**A0A0D9RIC6 Acylphosphatase, Chlorocebus sabaeus**

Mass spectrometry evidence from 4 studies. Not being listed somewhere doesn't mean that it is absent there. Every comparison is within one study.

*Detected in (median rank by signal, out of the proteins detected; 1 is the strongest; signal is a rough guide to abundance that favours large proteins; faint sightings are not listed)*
- COS-7 cells  rank 2600 of 7900 (1 study)
- Vero E6 cells  rank 2300 of 5100 (2 studies, 1300 to 3300)
- Vero E6 cells (Chlorocebus sabaeus with Severe acute respiratory syndrome coronavirus 2)  rank 2900 of 4400 (3 studies, 1600 to 2900)